Title: Protein composition of human MCF7 breast cancer cells [1-222 of 1113]

MCF7 is a luminal, estrogen receptor-positive human breast adenocarcinoma cell line. Cells were synchronized at interphase, mitosis and cytokinesis, and whole-cell proteins were digested and labelled with stable-isotope dimethyl tags. This page pools all three stages to describe the line's overall protein content.

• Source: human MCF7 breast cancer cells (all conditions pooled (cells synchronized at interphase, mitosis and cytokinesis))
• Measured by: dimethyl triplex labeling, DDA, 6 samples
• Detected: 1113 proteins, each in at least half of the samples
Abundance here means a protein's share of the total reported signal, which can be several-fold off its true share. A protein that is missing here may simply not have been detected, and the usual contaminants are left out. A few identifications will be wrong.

1. KRT8 | 93000 ppm
2. KRT18 | 46000 ppm
3. ACTG1 | 32000 ppm
4. GAPDH | 29000 ppm
5. PKM | 26000 ppm
6. KRT19 | 24000 ppm
7. HSP90AA1 | 22000 ppm
8. ALDOA | 20000 ppm
9. TUBB4B/TUBB4A | 20000 ppm
10. TUBA1B/TUBA4A | 19000 ppm
11. ENO1 | 16000 ppm
12. EEF1A2 | 14000 ppm
13. HSPA8 | 13000 ppm
14. TPI1 | 12000 ppm
15. NME2 | 12000 ppm
16. FASN | 11000 ppm
17. HSP90AB1 | 11000 ppm
18. P4HB | 10000 ppm
19. PRDX1 | 9800 ppm
20. FLNA | 9500 ppm
21. H4C1 | 9500 ppm
22. YWHAZ | 9500 ppm
23. PPIA | 9400 ppm
24. EEF2 | 9400 ppm
25. HSPB1 | 7900 ppm
26. CFL1 | 7900 ppm
27. G6PD | 7500 ppm
28. PGK1 | 7000 ppm
29. PFN1 | 6800 ppm
30. EEF1A1/EEF1A1P5 | 6300 ppm
31. H2AC11/H2AC14/H2AJ/… | 5900 ppm
32. HSPA1A/HSPA1B | 5800 ppm
33. CLTC | 5400 ppm
34. H2BC13/H2BC9/H2BC15/… | 5300 ppm
35. ACTN4 | 5000 ppm
36. HNRNPA2B1 | 5000 ppm
37. TUBB | 4900 ppm
38. HSPA5 | 4900 ppm
39. CALM1 | 4800 ppm
40. ANXA2/ANXA2P2 | 4700 ppm
41. PDIA3 | 4500 ppm
42. RAN | 4500 ppm
43. TKT | 4300 ppm
44. NCL | 4100 ppm
45. YWHAE | 4000 ppm
46. LMNA | 4000 ppm
47. LDHA | 3900 ppm
48. PEBP1 | 3500 ppm
49. TRIM28 | 3500 ppm
50. NPM1 | 3500 ppm
51. MDH2 | 3400 ppm
52. EIF5A/EIF5A2/EIF5AL1 | 3400 ppm
53. GPI | 3300 ppm
54. HSP90B1 | 3200 ppm
55. EIF4A1 | 3000 ppm
56. UBA1 | 3000 ppm
57. HNRNPK | 2900 ppm
58. CRABP2 | 2900 ppm
59. MTHFD1 | 2900 ppm
60. NHERF1 | 2900 ppm
61. RPSA | 2800 ppm
62. HSPD1 | 2800 ppm
63. PPIB | 2700 ppm
64. PCBP1 | 2600 ppm
65. H3-3A/H3C1/H3-4 | 2600 ppm
66. CTSD | 2600 ppm
67. FLNB | 2500 ppm
68. PGAM1 | 2400 ppm
69. GDI2 | 2400 ppm
70. ATP5F1B | 2300 ppm
71. EEF1G | 2300 ppm
72. PRDX2 | 2300 ppm
73. VCP | 2300 ppm
74. RPS8 | 2200 ppm
75. NONO | 2100 ppm
76. PSME1 | 2100 ppm
77. ATP5F1A | 2100 ppm
78. MYH9 | 2100 ppm
79. S100A11 | 2100 ppm
80. CLIC1 | 2000 ppm
81. SFN | 2000 ppm
82. ACTA1/ACTC1/ACTA2/… | 2000 ppm, found in 3 of 6
83. RACK1 | 2000 ppm
84. HNRNPA1/HNRNPA1L2 | 2000 ppm
85. CALR | 2000 ppm
86. RPLP2 | 1900 ppm
87. KPNA2 | 1800 ppm
88. RPL6 | 1800 ppm
89. RPS3A | 1800 ppm
90. CSE1L | 1700 ppm
91. ASS1 | 1700 ppm
92. PRDX6 | 1700 ppm
93. HNRNPC/HNRNPCL1/HNRNPCL3/… | 1700 ppm
94. PARK7 | 1700 ppm
95. H1-3 | 1700 ppm
96. HSPE1 | 1700 ppm
97. PLEC | 1600 ppm
98. RPS2 | 1600 ppm
99. DHX9 | 1600 ppm
100. PA2G4 | 1600 ppm
101. HNRNPU | 1600 ppm
102. RPLP0/RPLP0P6 | 1600 ppm
103. RPLP1 | 1600 ppm
104. TPM4 | 1500 ppm
105. MYL6 | 1500 ppm
106. RPS4X | 1500 ppm
107. TUBB8 | 1500 ppm
108. YWHAQ | 1500 ppm
109. HSPA9 | 1500 ppm
110. CCT2 | 1500 ppm
111. ACLY | 1500 ppm
112. RPL4 | 1400 ppm
113. RPL13 | 1400 ppm
114. CBX3 | 1400 ppm
115. FKBP4 | 1400 ppm
116. DDX5 | 1300 ppm
117. PTMA | 1300 ppm
118. STIP1 | 1300 ppm
119. PDIA6 | 1300 ppm
120. GSTM3 | 1300 ppm
121. S100A13 | 1300 ppm
122. PCNA | 1300 ppm
123. RPL7 | 1300 ppm
124. HNRNPH1 | 1300 ppm
125. LGALS3 | 1200 ppm
126. PDIA4 | 1200 ppm
127. TAGLN2 | 1200 ppm
128. BASP1 | 1200 ppm
129. YWHAB | 1200 ppm
130. FBP1 | 1200 ppm
131. HNRNPM | 1200 ppm
132. RPS12 | 1200 ppm
133. KPNB1 | 1200 ppm
134. EEF1D | 1200 ppm
135. EZR | 1200 ppm
136. SFPQ | 1200 ppm
137. SOD1 | 1200 ppm
138. CCT3 | 1200 ppm
139. AGR2 | 1200 ppm
140. PABPC1/PABPC3 | 1100 ppm
141. ANXA5 | 1100 ppm
142. HNRNPL | 1100 ppm
143. RPS27A/UBC/UBB/… | 1100 ppm
144. RPL3 | 1100 ppm
145. RPS25 | 1100 ppm
146. HNRNPD | 1100 ppm
147. ARHGDIA | 1100 ppm
148. TXN | 1100 ppm
149. XPO1 | 1100 ppm
150. AARS1 | 1100 ppm
151. SRSF3 | 1100 ppm
152. RPS3 | 1100 ppm
153. CSRP1 | 1100 ppm
154. TFRC | 1100 ppm
155. CAP1 | 1000 ppm
156. FUBP1 | 1000 ppm
157. XRCC5 | 1000 ppm
158. RPS20 | 1000 ppm
159. AHNAK | 1000 ppm
160. RPL12 | 1000 ppm
161. CCT5 | 980 ppm
162. PPA1 | 980 ppm
163. LGALS1 | 980 ppm
164. SLC3A2 | 950 ppm
165. PTBP1 | 950 ppm
166. PRKCSH | 930 ppm
167. MDH1 | 920 ppm
168. PGD | 910 ppm
169. PCBP2 | 910 ppm
170. AHCY | 910 ppm
171. TUBA1A | 890 ppm
172. RPL8 | 880 ppm
173. RPL9 | 880 ppm
174. IDH2 | 880 ppm
175. CCT6A | 860 ppm
176. GANAB | 860 ppm
177. CAND1 | 860 ppm
178. ACTN1 | 850 ppm
179. PAICS | 850 ppm
180. SET/SETSIP | 850 ppm
181. RPS13 | 840 ppm
182. NQO1 | 830 ppm
183. RPL5 | 830 ppm
184. RPL30 | 820 ppm
185. PDCD6 | 820 ppm
186. DDX39B | 820 ppm
187. RPL18 | 810 ppm
188. PRDX5 | 810 ppm
189. VDAC1 | 810 ppm
190. CCT8 | 810 ppm
191. CCT4 | 810 ppm
192. HYOU1 | 810 ppm
193. PSMA7/PSMA8 | 810 ppm
194. LMNB1 | 810 ppm
195. PSMA1 | 800 ppm
196. TBCA | 790 ppm
197. MACROH2A1 | 790 ppm
198. HNRNPF | 780 ppm
199. NME1 | 780 ppm
200. PPP2R1A | 770 ppm
201. BAG3 | 770 ppm
202. HSPH1 | 760 ppm
203. CAPZA1 | 760 ppm
204. NAP1L1 | 750 ppm
205. DPP3 | 740 ppm
206. RPL15 | 740 ppm
207. RUVBL1 | 740 ppm
208. RPL27A | 740 ppm
209. RUVBL2 | 730 ppm
210. RPS11 | 730 ppm
211. NPEPPS | 720 ppm
212. RPL7A | 710 ppm
213. SND1 | 710 ppm
214. APRT | 710 ppm
215. CPNE3 | 700 ppm
216. RPS15A | 700 ppm
217. PTGES3 | 700 ppm
218. RPL13A | 700 ppm
219. PFKP | 690 ppm
220. PSMA5 | 690 ppm
221. UBE2N | 680 ppm
222. XRCC6 | 680 ppm

Keratins 8 and 18 lead the list and keratin 19 also ranks among the top six, in keeping with the luminal epithelial identity of MCF7. Fatty acid synthase and elongation factor EEF1A2, both characteristic of this line, are also prominent.